## SLC16A5, Monocarboxylate transporter 6, Homo sapiens [O15375]

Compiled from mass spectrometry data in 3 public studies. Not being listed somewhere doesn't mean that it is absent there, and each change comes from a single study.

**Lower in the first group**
* early-stage non-small cell lung cancer tumours | squamous cell carcinoma vs adenocarcinoma | 1.4-fold (n=32)
* early-stage non-small cell lung cancer tumours | large cell neuroendocrine carcinoma vs adenocarcinoma | 1.6-fold (n=10)
* human NCI-H1944 lung adenocarcinoma cells | IFN-γ (24 h) vs no IFN-γ, both with negative control siRNA | 1.8-fold (n=3)

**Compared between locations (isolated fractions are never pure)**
* Homo sapiens A549 cells | late vs early endosomes, infected without amphotericin B | 1.8-fold lower (n=3)